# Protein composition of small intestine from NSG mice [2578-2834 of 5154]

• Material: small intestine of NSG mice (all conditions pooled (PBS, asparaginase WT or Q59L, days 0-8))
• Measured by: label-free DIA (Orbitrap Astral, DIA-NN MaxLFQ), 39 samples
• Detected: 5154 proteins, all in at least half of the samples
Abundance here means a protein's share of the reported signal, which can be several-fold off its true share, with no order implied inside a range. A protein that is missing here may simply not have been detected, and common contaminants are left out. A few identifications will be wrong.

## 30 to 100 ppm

| gene | protein id |
| --- | --- |
| Abhd10 | Q6PE15 |
| Abhd12 | Q99LR1 |
| Acad10 | Q8K370 |
| Acap2 | Q6ZQK5 |
| Acot13 | Q9CQR4 |
| Acp5 | Q05117 |
| Acsf3 | Q3URE1 |
| Aifm2 | Q8BUE4 |
| Aldh5a1 | Q8BWF0 |
| Alkbh3 | Q8K1E6 |
| Amy2a5 | P00688 |
| Apoa2 | P09813 |
| Arfgef2 | A2A5R2 |
| Arhgef2 | Q60875 |
| Arhgef5 | E9Q7D5 |
| Arid2 | E9Q7E2 |
| Atp1a2 | Q6PIE5 |
| Atp5mk | Q78IK2 |
| Atp6ap2 | Q9CYN9 |
| Atp6v0a1 | Q9Z1G4 |
| Babam1 | Q3UI43 |
| Baz1b | Q9Z277 |
| Bcl10 | Q9Z0H7 |
| Bola1 | Q9D8S9 |
| Brd4 | Q9ESU6 |
| Bysl | O54825 |
| Ca4 | Q64444 |
| Ccdc12 | Q8R344 |
| Ccdc91 | Q9D8L5 |
| Cd82 | P40237 |
| Cdc73 | Q8JZM7 |
| Cert1 | Q9EQG9 |
| Ciao2a | Q9DCL2 |
| Clcc1 | Q99LI2 |
| Clmn | Q8C5W0 |
| Cnot9 | Q9JKY0 |
| Col14a1 | Q80X19 |
| Coro2a | Q8C0P5 |
| Cox15 | Q8BJ03 |
| Cpsf1 | Q9EPU4 |
| Cracdl | E9Q3M9 |
| Crmp1 | P97427 |
| Crnkl1 | P63154 |
| Crot | Q9DC50 |
| Csk | P41241 |
| Cstf3 | Q99LI7 |
| Ctbp2 | P56546 |
| Ctps1 | P70698 |
| Ctrb1 | Q9CR35 |
| Ctsa | P16675 |
| Cwc15 | Q9JHS9 |
| Cxadr | P97792 |
| Cyp2b10 | P12791 |
| Cyp2b23 | E9Q593 |
| Cyp4f14 | Q9EP75 |
| Dab2ip | Q3UHC7 |
| Dbn1 | Q9QXS6 |
| Dcp1a | Q91YD3 |
| Ddrgk1 | Q80WW9 |
| Denr | Q9CQJ6 |
| Dhcr7 | O88455 |
| Dhrs4 | Q99LB2 |
| Dhx16 | G3X8X0 |
| Dhx36 | Q8VHK9 |
| Dip2a | Q8BWT5 |
| Dnaaf10 | Q8BGF3 |
| Dnajb2 | Q9QYI5 |
| Dnttip2 | Q8R2M2 |
| Dpp9 | Q8BVG4 |
| Drap1 | Q9D6N5 |
| Drg2 | Q9QXB9 |
| Ece1 | Q4PZA2 |
| Edc3 | Q8K2D3 |
| Efnb1 | P52795 |
| Efr3a | Q8BG67 |
| Ehd3 | Q9QXY6 |
| Erbin | Q80TH2 |
| Erg28 | Q9ERY9 |
| Exoc1 | Q8R3S6 |
| Exoc3 | Q6KAR6 |
| Faf1 | P54731 |
| Fam114a2 | Q8VE88 |
| Fblim1 | Q71FD7 |
| Fibp | Q9JI19 |
| Fkbp15 | Q6P9Q6 |
| Flot2 | Q60634 |
| Fmo5 | P97872 |
| Fth1 | P09528 |
| Gaa | P70699 |
| Gabarapl2 | P60521 |
| Galnt4 | O08832 |
| Ganc | Q8BVW0 |
| Get4 | Q9D1H7 |
| Ggct | Q9D7X8 |
| Git1 | Q68FF6 |
| Gm1123 | Q1RME4 |
| Gne | Q91WG8 |
| Golga1 | Q9CW79 |
| Golga5 | Q9QYE6 |
| Grsf1 | Q8C5Q4 |
| Grwd1 | Q810D6 |
| Gsta4 | P24472 |
| Gtf2i | Q9ESZ8 |
| Gucy1b1 | O54865 |
| Hagh | Q99KB8 |
| Hddc2 | Q3SXD3 |
| Hdhd3 | Q9CYW4 |
| Hook1 | Q8BIL5 |
| Hook2 | Q7TMK6 |
| Hpgd | Q8VCC1 |
| Ifi205a | Q8CGE8 |
| Irag1 | Q9WUX5 |
| Irgm1 | Q60766 |
| Itga1 | Q3V3R4 |
| Itsn1 | Q9Z0R4 |
| Kctd10 | Q922M3 |
| Keap1 | Q9Z2X8 |
| Lactb | Q9EP89 |
| Lamtor1 | Q9CQ22 |
| Lars2 | Q8VDC0 |
| Lgals9 | O08573 |
| Lgmn | O89017 |
| Lias | Q99M04 |
| Lig1 | P37913 |
| Lyar | Q08288 |
| Lyrm4 | Q8K215 |
| Lztfl1 | Q9JHQ5 |
| Mapre2 | Q8R001 |
| Mat2b | Q99LB6 |
| Memo1 | Q91VH6 |
| Micu3 | Q9CTY5 |
| Mki67 | E9PVX6 |
| Mocs1 | Q5RKZ7 |
| Mrpl1 | Q99N96 |
| Mrpl2 | Q9D773 |
| Mrpl30 | Q9D7N6 |
| Mrpl50 | Q8VDT9 |
| Mrps10 | Q80ZK0 |
| Mrps2 | Q924T2 |
| Mrrf | Q9D6S7 |
| Msh6 | P54276 |
| Myh10 | Q61879 |
| Naa20 | P61600 |
| Nadk | P58058 |
| Naga | Q9QWR8 |
| Nat10 | Q8K224 |
| Naxe | Q8K4Z3 |
| Ndufb7 | Q9CR61 |
| Nedd4l | Q8CFI0 |
| Niban1 | Q3UW53 |
| Niban2 | Q8R1F1 |
| Nle1 | Q8VEJ4 |
| Nqo2 | Q9JI75 |
| Nudcd3 | Q8R1N4 |
| Nudt12 | Q9DCN1 |
| Nudt16 | Q6P3D0 |
| Nup160 | Q9Z0W3 |
| Nup62 | Q63850 |
| Nup85 | Q8R480 |
| Nup88 | Q8CEC0 |
| Oga | Q9EQQ9 |
| Oplah | Q8K010 |
| Oxnad1 | Q8VE38 |
| Paf1 | Q8K2T8 |
| Papln | Q9EPX2 |
| Pcp4 | P63054 |
| Pcsk1n | Q9QXV0 |
| Pfdn5 | Q9WU28 |
| Pip4k2c | Q91XU3 |
| Pla2g12b | Q99P27 |
| Plekha5 | E9Q6H8 |
| Plekhf1 | Q3TB82 |
| Plekho2 | Q8K124 |
| Plvap | Q91VC4 |
| Pof1b | Q8K4L4 |
| Pold2 | O35654 |
| Ppfia1 | B2RXQ2 |
| Ppp4r1 | Q8K2V1 |
| Prkag1 | O54950 |
| Prkar2a | P12367 |
| Prp4k | Q61136 |
| Prxl2a | Q9CYH2 |
| Prxl2b | Q9DB60 |
| Pstpip2 | Q99M15 |
| Ptcd3 | Q14C51 |
| Ptk2b | Q9QVP9 |
| Ptrh2 | Q8R2Y8 |
| Rab11fip1 | Q9D620 |
| Rab21 | P35282 |
| Rab9a | Q9R0M6 |
| Raph1 | F2Z3U3 |
| Rbbp5 | Q8BX09 |
| Rbm5 | Q91YE7 |
| Rbpms | Q9WVB0 |
| Rer1 | Q9CQU3 |
| Rgs3 | Q9DC04 |
| Ripk3 | Q9QZL0 |
| Rmdn1 | Q9DCV4 |
| Rnf2 | Q9CQJ4 |
| Rp2 | Q9EPK2 |
| RtcA | Q9D7H3 |
| Safb2 | Q80YR5 |
| Sap18 | O55128 |
| Sarg | Q8BI29 |
| Sars2 | Q9JJL8 |
| Sbno1 | Q689Z5 |
| Scaf1 | Q5U4C3 |
| Scaf11 | E9PZM7 |
| Scly | Q9JLI6 |
| Selenoh | Q3UQA7 |
| Serpinb9 | O08797 |
| Shc1 | P98083 |
| Skic2 | Q6NZR5 |
| Skic3 | F8VPK0 |
| Slc26a6 | Q8CIW6 |
| Slc33a1 | Q99J27 |
| Slc39a11 | Q8BWY7 |
| Slc4a7 | Q8BTY2 |
| Smarca2 | Q6DIC0 |
| Smarcc1 | P97496 |
| Smg1 | Q8BKX6 |
| Smpdl3a | P70158 |
| Spart | Q8R1X6 |
| Spcs1 | Q9D958 |
| Spint1 | Q9R097 |
| Stxbp1 | O08599 |
| Sugp1 | Q8CH02 |
| Synj1 | Q8CHC4 |
| Tbc1d13 | Q8R3D1 |
| Tbc1d23 | Q8K0F1 |
| Tbcd | Q8BYA0 |
| Tfip11 | Q9ERA6 |
| Tgoln2 | Q62314 |
| Tm6sf2 | Q8R1J1 |
| Tm9sf4 | Q8BH24 |
| Tmcc3 | Q8R310 |
| Tmem126a | Q9D8Y1 |
| Tmf1 | B9EKI3 |
| Tmt1a | Q8C6B0 |
| Tnpo3 | Q6P2B1 |
| Top2a | Q01320 |
| Trim16 | Q99PP9 |
| Ugt2b17 | P17717 |
| Usp18 | Q9WTV6 |
| Usp4 | P35123 |
| Utp15 | Q8C7V3 |
| Vamp2 | P63044 |
| Vcam1 | P29533 |
| Vps37c | Q8R105 |
| Vti1b | O88384 |
| Wasl | Q91YD9 |
| Wdr33 | Q8K4P0 |
| Wdr44 | Q6NVE8 |
| Wdr48 | Q8BH57 |
| Xpo5 | Q924C1 |
| Xpot | Q9CRT8 |
| Xrn1 | P97789 |